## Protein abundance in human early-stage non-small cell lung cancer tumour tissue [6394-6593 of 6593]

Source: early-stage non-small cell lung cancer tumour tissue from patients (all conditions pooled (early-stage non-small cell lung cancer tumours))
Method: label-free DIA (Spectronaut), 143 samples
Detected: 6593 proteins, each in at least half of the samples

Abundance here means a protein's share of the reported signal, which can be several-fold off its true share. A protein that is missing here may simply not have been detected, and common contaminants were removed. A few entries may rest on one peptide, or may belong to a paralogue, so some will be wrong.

Gene name	Share (ppm)	Found in
UPF3B	1.1	138/143
PLD1	1.1	128/143
HACL1	1.1	138/143
SEL1L3	1.1	137/143
TOR2A	1.1	124/143
GALNT11	1.1	133/143
KITLG	1	126/143
XAGE1A	1	130/143
PI4K2B	1	133/143
INTS6	1	126/143
HACD4	1	127/143
C2CD2	1	135/143
CETN3	1	93/143
BPIFB2	1	125/143
MALT1	1	113/143
CADPS	0.99	136/143
HOMER3	0.99	141/143
LDB3	0.97	127/143
WDR47	0.96	128/143
PLPP3	0.95	106/143
BMP3	0.94	137/143
SCML2	0.92	120/143
SLC25A21	0.92	117/143
CCNB1	0.92	116/143
PIP5K1A	0.91	139/143
LIN28A	0.91	116/143
PYGM	0.91	132/143
NCAPG2	0.91	140/143
NOTUM	0.9	118/143
FCGR3B	0.89	127/143
TNIK	0.88	119/143
TTC39B	0.88	138/143
DDX49	0.88	136/143
ZNF428	0.88	131/143
PYROXD1	0.88	142/143
RBP7	0.87	129/143
MFSD4A	0.87	116/143
APOBEC3B	0.87	130/143
CYP1A1	0.86	129/143
RHAG	0.86	97/143
SYDE1	0.86	134/143
ACTR6	0.85	119/143
ESS2	0.85	134/143
CEMIP	0.85	135/143
BCL7C	0.83	123/143
SACS	0.83	141/143
ZNF592	0.82	133/143
TRIM72	0.82	135/143
PIGN	0.82	124/143
MAGEA10	0.81	131/143
SNX21	0.8	132/143
ST3GAL4	0.8	142/143
RHPN2	0.79	131/143
EP400	0.78	119/143
GINS4	0.77	131/143
ACP3	0.77	131/143
TAGLN3	0.76	122/143
SNRPE	0.76	140/143
FHIP2B	0.76	135/143
MTTP	0.76	130/143
TPST1	0.76	127/143
GRTP1	0.75	123/143
ARSL	0.73	138/143
ERN2	0.73	135/143
TFPI2	0.73	125/143
L1CAM	0.73	134/143
KLK11	0.72	97/143
KIAA1671	0.71	127/143
TARBP1	0.71	114/143
HGD	0.71	118/143
MGMT	0.7	128/143
CERS3	0.7	134/143
REPIN1	0.7	131/143
UGT1A10	0.69	122/143
UBQLN2	0.69	124/143
CKAP2	0.68	104/143
UBE3B	0.68	109/143
INSM1	0.66	132/143
HAUS4	0.66	118/143
RRAGA	0.66	112/143
GNB1L	0.65	136/143
LNX1	0.65	128/143
MT2A	0.64	127/143
BRAP	0.64	134/143
OGDHL	0.64	121/143
PCDHA12/PCDHA13/PCDHA3/…	0.64	117/143
ERRFI1	0.61	129/143
TRIO	0.6	128/143
ABCA8	0.6	124/143
NOC4L	0.6	123/143
PTDSS1	0.6	119/143
PEX5L	0.6	124/143
PECR	0.59	138/143
PAXIP1	0.59	131/143
TPRG1L	0.58	127/143
NSUN6	0.56	117/143
BOK	0.55	95/143
SPAG1	0.55	119/143
CRLF1	0.55	126/143
SFTPA1	0.54	119/143
CLSTN2	0.53	135/143
MEGF6	0.53	95/143
PPP3R1	0.52	102/143
FBXO4	0.52	135/143
ELAVL3	0.51	124/143
CA13	0.51	111/143
KLC3	0.5	115/143
DHX40	0.5	138/143
VSIG2	0.49	98/143
RNASET2	0.49	129/143
UNC13B	0.49	129/143
ATP6V0A4	0.49	129/143
PI15	0.47	128/143
GP2	0.47	122/143
AMPH	0.47	121/143
ADAMTS1	0.46	114/143
GNB4	0.46	116/143
ERO1B	0.46	112/143
RAP2C	0.45	116/143
GSTA2	0.45	125/143
RCOR3	0.45	139/143
CAMK2B	0.44	105/143
FLRT3	0.43	137/143
HSD11B1	0.42	129/143
KRIT1	0.42	101/143
TMEM135	0.42	101/143
EZHIP	0.41	100/143
GSTCD	0.4	133/143
FREM2	0.39	118/143
CHN2	0.39	124/143
GLOD5	0.39	118/143
PLEKHS1	0.38	111/143
KLHDC2	0.37	99/143
SLC9A1	0.37	129/143
GLB1L	0.36	128/143
RNASE6	0.36	113/143
MMP11	0.35	116/143
GANC	0.35	119/143
STK32C	0.34	107/143
WDR89	0.34	118/143
CTSV	0.34	108/143
KDELR1	0.33	88/143
SEMA3C	0.32	120/143
PPP1R14A	0.31	114/143
GSTM1	0.31	128/143
OSMR	0.3	116/143
POMK	0.3	121/143
ITPRIPL2	0.3	116/143
SLC35B1	0.28	112/143
GTPBP10	0.27	131/143
TUBB1	0.27	132/143
NAPB	0.26	129/143
CPS1	0.26	120/143
S100A12	0.26	84/143
TMEM63C	0.25	119/143
DAPP1	0.24	135/143
LRP2	0.22	94/143
TRIM9	0.22	123/143
GON4L/YY1AP1	0.22	82/143
STEAP1	0.21	106/143
NCCRP1	0.21	129/143
VANGL2	0.21	108/143
UBE2Q1	0.2	113/143
ITGA2B	0.19	109/143
NEK3	0.19	88/143
TRAV18	0.18	104/143
CDH17	0.18	122/143
PADI3	0.17	91/143
BIRC2	0.17	93/143
TIGD2	0.16	108/143
USP18	0.16	88/143
MST1	0.16	91/143
SYN1	0.15	105/143
KLF13	0.15	97/143
MPC2	0.14	102/143
MPHOSPH8	0.13	125/143
AAGAB	0.13	119/143
AIF1L	0.13	102/143
RCOR2	0.13	97/143
IGKV1-37/IGKV1D-37	0.13	88/143
ENPP3	0.12	93/143
TIMELESS	0.12	87/143
MPP2	0.11	101/143
CYP4F11	0.11	96/143
S100A16	0.11	109/143
ENPP1	0.1	104/143
HSD17B13	0.099	105/143
GALNT14	0.097	113/143
ODC1	0.082	77/143
GOLT1B	0.077	100/143
PPP1R14D	0.073	75/143
MAP1LC3A	0.071	85/143
GDPGP1	0.066	117/143
CDK11B	0.057	85/143
GDF9	0.046	80/143
GCNT3	0.044	99/143
PRAME	0.032	96/143
SLC7A1	0.03	76/143
CENPI	0.0037	83/143
CYP2A6	0.0029	75/143